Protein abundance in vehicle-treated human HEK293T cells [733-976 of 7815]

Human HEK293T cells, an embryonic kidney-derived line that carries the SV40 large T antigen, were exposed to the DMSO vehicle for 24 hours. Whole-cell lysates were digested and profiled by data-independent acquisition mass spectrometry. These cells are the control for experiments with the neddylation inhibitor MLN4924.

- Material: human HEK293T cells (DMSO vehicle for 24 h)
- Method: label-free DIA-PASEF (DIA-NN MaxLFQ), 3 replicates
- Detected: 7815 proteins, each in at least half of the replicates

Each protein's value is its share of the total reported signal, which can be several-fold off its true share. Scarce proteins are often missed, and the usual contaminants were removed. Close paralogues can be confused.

Regulation of nuclear pre-mRNA domain-containing protein 1B (RPRD1B): 0.032%; DnaJ homolog subfamily A member 1 (DNAJA1): 0.032%; Signal recognition particle subunit SRP68 (SRP68): 0.032%; Valine--tRNA ligase (VARS1): 0.032%; Septin-7 (SEPTIN7): 0.032%; Methionine adenosyltransferase 2 subunit beta (MAT2B): 0.032%; Nuclear transport factor 2 (NUTF2): 0.032%; SERPINE1 mRNA-binding protein 1 (SERBP1): 0.032%.
Protein RRP5 homolog (PDCD11): 0.032%; Proteasome subunit alpha type-3 (PSMA3): 0.032%; Tryptophan--tRNA ligase, cytoplasmic (WARS1): 0.032%; Puromycin-sensitive aminopeptidase (NPEPPS): 0.032%; ATP-binding cassette sub-family E member 1 (ABCE1): 0.032%; Actin-related protein 2/3 complex subunit 2 (ARPC2): 0.032%; Diablo IAP-binding mitochondrial protein (DIABLO): 0.032%; Mitogen-activated protein kinase 1 (MAPK1): 0.032%.
ATP-dependent RNA helicase DHX8 (DHX8): 0.032%; Ribosomal RNA small subunit methyltransferase NEP1 (EMG1): 0.032%; Bifunctional 3'-phosphoadenosine 5'-phosphosulfate synthase 1 (PAPSS1): 0.032%; Beta-enolase (ENO3): 0.032%, found in 2 of 3; ATP-binding cassette sub-family F member 1 (ABCF1): 0.032%; 26S proteasome non-ATPase regulatory subunit 1 (PSMD1): 0.032%; Glucose-6-phosphate 1-dehydrogenase (G6PD): 0.032%; Spectrin beta chain, non-erythrocytic 1 (SPTBN1): 0.032%.
DNA primase large subunit (PRIM2): 0.031%; Small ribosomal subunit protein eS19 (RPS19): 0.031%; Bifunctional methylenetetrahydrofolate dehydrogenase/cyclohydrolase, mitochondrial (MTHFD2): 0.031%; Inorganic pyrophosphatase (PPA1): 0.031%; Insulin-like growth factor 2 mRNA-binding protein 2 (IGF2BP2): 0.031%; Ubiquitin carboxyl-terminal hydrolase 7 (USP7): 0.031%; Pre-mRNA-processing factor 40 homolog A (PRPF40A): 0.031%; 26S proteasome non-ATPase regulatory subunit 14 (PSMD14): 0.031%.
Vacuolar ATPase assembly integral membrane protein VMA21 (VMA21): 0.031%; Fascin (FSCN1): 0.031%; Y-box-binding protein 3 (YBX3): 0.031%; Tubulin--tyrosine ligase-like protein 12 (TTLL12): 0.031%; Protein phosphatase 1 regulatory subunit 7 (PPP1R7): 0.031%; cAMP-dependent protein kinase type II-alpha regulatory subunit (PRKAR2A): 0.031%; Spectrin alpha chain, non-erythrocytic 1 (SPTAN1): 0.031%; Large ribosomal subunit protein eL28 (RPL28): 0.031%.
NADH dehydrogenase [ubiquinone] iron-sulfur protein 8, mitochondrial (NDUFS8): 0.031%; Alkyldihydroxyacetonephosphate synthase, peroxisomal (AGPS): 0.031%; Mitochondrial carrier homolog 2 (MTCH2): 0.031%; Caprin-1 (CAPRIN1): 0.031%; RNA 3'-terminal phosphate cyclase-like protein (RCL1): 0.031%; Eukaryotic translation initiation factor 2 subunit 3 (EIF2S3): 0.031%; Large ribosomal subunit protein uL2 (RPL8): 0.031%; Very-long-chain (3R)-3-hydroxyacyl-CoA dehydratase 3 (HACD3): 0.031%.
Proteasome subunit beta type-6 (PSMB6): 0.031%; AP-2 complex subunit beta (AP2B1): 0.031%; Aminoacyl tRNA synthase complex-interacting multifunctional protein 1 (AIMP1): 0.03%; Ubiquitin thioesterase OTUB1 (OTUB1): 0.03%; Ribosome biogenesis protein WDR12 (WDR12): 0.03%; Amidophosphoribosyltransferase (PPAT): 0.03%; ATPase family AAA domain-containing protein 3A (ATAD3A): 0.03%; ATP-dependent RNA helicase DHX30 (DHX30): 0.03%.
Dihydrolipoyllysine-residue succinyltransferase component of 2-oxoglutarate dehydrogenase complex, mitochondrial (DLST): 0.03%; Heme oxygenase 2 (HMOX2): 0.03%; Transducin beta-like protein 3 (TBL3): 0.03%; Protein phosphatase 1G (PPM1G): 0.03%; KH domain-containing, RNA-binding, signal transduction-associated protein 1 (KHDRBS1): 0.03%; Ubiquitin carboxyl-terminal hydrolase 39 (USP39): 0.03%; Phosphoserine phosphatase (PSPH): 0.03%; Crk-like protein (CRKL): 0.03%.
Probable ATP-dependent RNA helicase DDX27 (DDX27): 0.03%; Serine/arginine-rich splicing factor 2 (SRSF2): 0.03%; Ubiquitin carboxyl-terminal hydrolase isozyme L5 (UCHL5): 0.03%; Glyoxylate reductase/hydroxypyruvate reductase (GRHPR): 0.03%; Large ribosomal subunit protein bL12m (MRPL12): 0.03%; Cysteine and histidine-rich domain-containing protein 1 (CHORDC1): 0.03%; AP-3 complex subunit beta-1 (AP3B1): 0.03%; Ras-related protein Rab-2B (RAB2B): 0.03%.
Cleavage and polyadenylation specificity factor subunit 6 (CPSF6): 0.03%; Torsin-1A-interacting protein 1 (TOR1AIP1): 0.03%; Calcium-binding protein 39 (CAB39): 0.03%; Ubiquitin recognition factor in ER-associated degradation protein 1 (UFD1): 0.03%; Annexin A7 (ANXA7): 0.029%; Prelamin-A/C (LMNA): 0.029%; Melanoma-associated antigen D2 (MAGED2): 0.029%; Small ribosomal subunit protein mS22 (MRPS22): 0.029%.
Replication factor C subunit 5 (RFC5): 0.029%; RNA-binding protein 39 (RBM39): 0.029%; Vacuolar protein sorting-associated protein 35 (VPS35): 0.029%; Mitochondrial adenyl nucleotide antiporter SLC25A24 (SLC25A24): 0.029%; Heterochromatin protein 1-binding protein 3 (HP1BP3): 0.029%; Flavin reductase (NADPH) (BLVRB): 0.029%; Phosphoglucomutase-1 (PGM1): 0.029%; 26S proteasome non-ATPase regulatory subunit 3 (PSMD3): 0.029%.
Actin-related protein 2/3 complex subunit 1A (ARPC1A): 0.029%; RNA cytidine acetyltransferase (NAT10): 0.029%; Proteasome subunit beta type-7 (PSMB7): 0.029%; Sarcoplasmic/endoplasmic reticulum calcium ATPase 2 (ATP2A2): 0.029%; Host cell factor 1 (HCFC1): 0.029%; 14-3-3 protein gamma (YWHAG): 0.029%; DNA mismatch repair protein Msh6 (MSH6): 0.029%; Mediator of DNA damage checkpoint protein 1 (MDC1): 0.029%.
HAUS augmin-like complex subunit 3 (HAUS3): 0.029%; Coatomer subunit delta (ARCN1): 0.029%; UDP-N-acetylhexosamine pyrophosphorylase (UAP1): 0.029%; THO complex subunit 4 (ALYREF): 0.029%; Nuclear migration protein nudC (NUDC): 0.029%; WW domain-binding protein 11 (WBP11): 0.029%; Stomatin-like protein 2, mitochondrial (STOML2): 0.029%; Eukaryotic translation initiation factor 2 subunit 1 (EIF2S1): 0.029%.
Phenylalanine--tRNA ligase alpha subunit (FARSA): 0.029%; Nuclear autoantigenic sperm protein (NASP): 0.029%; GTPase-activating protein and VPS9 domain-containing protein 1 (GAPVD1): 0.029%; Nesprin-2 (SYNE2): 0.029%; Small nuclear ribonucleoprotein-associated proteins B and B' (SNRPB): 0.029%; Ribonuclease inhibitor (RNH1): 0.029%; U4/U6 small nuclear ribonucleoprotein Prp31 (PRPF31): 0.029%; BOS complex subunit NOMO2 (NOMO2): 0.029%.
Importin-9 (IPO9): 0.028%; Beta-centractin (ACTR1B): 0.028%; Eukaryotic translation initiation factor 4E (EIF4E): 0.028%; 5'-3' exoribonuclease 2 (XRN2): 0.028%; Transmembrane emp24 domain-containing protein 5 (TMED5): 0.028%; Paraspeckle component 1 (PSPC1): 0.028%; Proteasome inhibitor PI31 subunit (PSMF1): 0.028%; Large ribosomal subunit protein P2 (RPLP2): 0.028%.
Calcyclin-binding protein (CACYBP): 0.028%; Epoxide hydrolase 1 (EPHX1): 0.028%; Treacle protein (TCOF1): 0.028%; Bcl-2-like protein 13 (BCL2L13): 0.028%; 26S proteasome non-ATPase regulatory subunit 4 (PSMD4): 0.028%; Serine/threonine-protein phosphatase PP1-beta catalytic subunit (PPP1CB): 0.028%; Cadherin-2 (CDH2): 0.028%; Periodic tryptophan protein 1 homolog (PWP1): 0.028%.
Regulator of nonsense transcripts 1 (UPF1): 0.028%; Very-long-chain 3-oxoacyl-CoA reductase (HSD17B12): 0.028%; Vigilin (HDLBP): 0.028%; Nuclear pore complex protein Nup155 (NUP155): 0.028%; Catenin alpha-1 (CTNNA1): 0.028%; Prolyl 3-hydroxylase 1 (P3H1): 0.028%; Uridine 5'-monophosphate synthase (UMPS): 0.028%; Iron-sulfur cluster assembly factor IBA57, mitochondrial (IBA57): 0.028%.
WD repeat-containing protein 5 (WDR5): 0.027%; B-cell receptor-associated protein 31 (BCAP31): 0.027%; Methylmalonate-semialdehyde/malonate-semialdehyde dehydrogenase [acylating], mitochondrial (ALDH6A1): 0.027%; 26S proteasome non-ATPase regulatory subunit 13 (PSMD13): 0.027%; Large proline-rich protein BAG6 (BAG6): 0.027%; Receptor expression-enhancing protein 5 (REEP5): 0.027%; Nuclear pore complex protein Nup205 (NUP205): 0.027%; Alpha-actinin-1 (ACTN1): 0.027%.
Coatomer subunit beta' (COPB2): 0.027%; Catenin delta-1 (CTNND1): 0.027%; Peptidyl-prolyl cis-trans isomerase D (PPID): 0.027%; Translin (TSN): 0.027%; Elongation factor 1-beta (EEF1B2): 0.027%; Hydroxysteroid dehydrogenase-like protein 2 (HSDL2): 0.027%; Protein LYRIC (MTDH): 0.027%; Translocon-associated protein subunit alpha (SSR1): 0.027%.
3-hydroxyisobutyryl-CoA hydrolase, mitochondrial (HIBCH): 0.027%; Actin-related protein 2/3 complex subunit 1B (ARPC1B): 0.027%; Signal peptide peptidase (HM13): 0.027%; Serpin B6 (SERPINB6): 0.027%; AP-2 complex subunit sigma (AP2S1): 0.027%; Retinoblastoma-binding protein 5 (RBBP5): 0.027%; Sodium/potassium-transporting ATPase subunit beta-1 (ATP1B1): 0.027%; NIF3-like protein 1 (NIF3L1): 0.027%.
Pre-mRNA-processing factor 6 (PRPF6): 0.027%; MKI67 FHA domain-interacting nucleolar phosphoprotein (NIFK): 0.026%; Vesicle-fusing ATPase (NSF): 0.026%; 26S proteasome regulatory subunit 6B (PSMC4): 0.026%; Double-stranded RNA-specific adenosine deaminase (ADAR): 0.026%; Large ribosomal subunit protein uL1m (MRPL1): 0.026%; Vesicle-associated membrane protein-associated protein B/C (VAPB): 0.026%; Small ribosomal subunit protein uS11m (MRPS11): 0.026%.
p21-activated protein kinase-interacting protein 1 (PAK1IP1): 0.026%; ADP/ATP translocase 1 (SLC25A4): 0.026%; Exocyst complex component 5 (EXOC5): 0.026%; ATP-dependent clpX-like chaperone, mitochondrial (CLPX): 0.026%; Mitochondrial 10-formyltetrahydrofolate dehydrogenase (ALDH1L2): 0.026%; Nucleolar complex protein 2 homolog (NOC2L): 0.026%; Small ribosomal subunit protein uS10 (RPS20): 0.026%; Adipose-secreted signaling protein (ADISSP): 0.026%.
Thymidylate kinase (DTYMK): 0.026%; Biliverdin reductase A (BLVRA): 0.026%; Septin-2 (SEPTIN2): 0.026%; WD repeat-containing protein 75 (WDR75): 0.026%; L-xylulose reductase (DCXR): 0.026%; V-type proton ATPase catalytic subunit A (ATP6V1A): 0.026%; Nucleoplasmin-3 (NPM3): 0.026%; DBIRD complex subunit ZNF326 (ZNF326): 0.026%.
Radixin (RDX): 0.026%; Polymerase delta-interacting protein 2 (POLDIP2): 0.026%; Gem-associated protein 5 (GEMIN5): 0.026%; Ubiquitin-like modifier-activating enzyme 5 (UBA5): 0.026%; Rab-like protein 6 (RABL6): 0.026%; Ataxin-10 (ATXN10): 0.026%; RNA-binding protein 26 (RBM26): 0.026%; Transducin-like enhancer protein 3 (TLE3): 0.026%.
Signal peptidase complex subunit 2 (SPCS2): 0.026%; Structural maintenance of chromosomes protein 2 (SMC2): 0.026%; Luc7-like protein 3 (LUC7L3): 0.026%; Transportin-3 (TNPO3): 0.026%; Phosphoglycerate mutase 1 (PGAM1): 0.026%; Malignant T-cell-amplified sequence 1 (MCTS1): 0.026%; U2 small nuclear ribonucleoprotein A' (SNRPA1): 0.026%; Probable ATP-dependent RNA helicase DDX47 (DDX47): 0.026%.
Leucine-rich repeat-containing protein 47 (LRRC47): 0.026%; DnaJ homolog subfamily C member 7 (DNAJC7): 0.026%; RNA cytosine C(5)-methyltransferase NSUN2 (NSUN2): 0.026%; Large ribosomal subunit protein bL19m (MRPL19): 0.026%; U5 small nuclear ribonucleoprotein 40 kDa protein (SNRNP40): 0.026%; Ubiquilin-1 (UBQLN1): 0.026%; Pre-mRNA-splicing factor 38B (PRPF38B): 0.025%; Acylamino-acid-releasing enzyme (APEH): 0.025%.
Cell division cycle 5-like protein (CDC5L): 0.025%; Vitamin K epoxide reductase complex subunit 1-like protein 1 (VKORC1L1): 0.025%; Ras GTPase-activating protein-binding protein 2 (G3BP2): 0.025%; DCN1-like protein 5 (DCUN1D5): 0.025%; Sorting nexin-5 (SNX5): 0.025%; Ribonucleoprotein PTB-binding 1 (RAVER1): 0.025%; Dual specificity mitogen-activated protein kinase kinase 2 (MAP2K2): 0.025%; NADH-ubiquinone oxidoreductase 75 kDa subunit, mitochondrial (NDUFS1): 0.025%.
Succinate--CoA ligase [GDP-forming] subunit beta, mitochondrial (SUCLG2): 0.025%; Pachytene checkpoint protein 2 homolog (TRIP13): 0.025%; Cold shock domain-containing protein E1 (CSDE1): 0.025%; Cyclin-dependent kinase 4 (CDK4): 0.025%; Protein MAK16 homolog (MAK16): 0.025%; Phosphoenolpyruvate carboxykinase [GTP], mitochondrial (PCK2): 0.025%; Copine-1 (CPNE1): 0.025%; Protein jagunal homolog 1 (JAGN1): 0.025%.
Ubiquitin carboxyl-terminal hydrolase 5 (USP5): 0.025%; U3 small nucleolar RNA-associated protein 15 homolog (UTP15): 0.025%; U3 small nucleolar RNA-interacting protein 2 (RRP9): 0.025%; Exportin-5 (XPO5): 0.025%; Heterogeneous nuclear ribonucleoprotein U-like protein 1 (HNRNPUL1): 0.025%; Ras-related protein Rab-2A (RAB2A): 0.025%; Chromobox protein homolog 5 (CBX5): 0.025%; Polypeptide N-acetylgalactosaminyltransferase 2 (GALNT2): 0.025%.
SWI/SNF-related matrix-associated actin-dependent regulator of chromatin subfamily A member 4 (SMARCA4): 0.025%; Proline-, glutamic acid- and leucine-rich protein 1 (PELP1): 0.025%; Methionine aminopeptidase 2 (METAP2): 0.025%; Protein transport protein Sec61 subunit beta (SEC61B): 0.025%; Ribosome biogenesis regulatory protein homolog (RRS1): 0.025%; Thimet oligopeptidase (THOP1): 0.025%; Succinate-semialdehyde dehydrogenase, mitochondrial (ALDH5A1): 0.025%; Chloride intracellular channel protein 1 (CLIC1): 0.025%.
Large ribosomal subunit protein uL4m (MRPL4): 0.024%; 3-ketoacyl-CoA thiolase, peroxisomal (ACAA1): 0.024%; Protein SAAL1 (SAAL1): 0.024%; S-adenosylmethionine synthase isoform type-2 (MAT2A): 0.024%.